**NCU08939 (Mannan polymerase II complex ANP1 subunit) in Neurospora crassa**

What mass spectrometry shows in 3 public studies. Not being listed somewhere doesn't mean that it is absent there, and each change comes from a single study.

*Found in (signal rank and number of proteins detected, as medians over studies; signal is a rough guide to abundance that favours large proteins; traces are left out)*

  mycelium  rank 1300 of 3600 (1 study)
  cultured cells  rank 1300 of 3200 (2 studies, 1200 to 1400)
  conidia  rank 1600 of 3600 (1 study)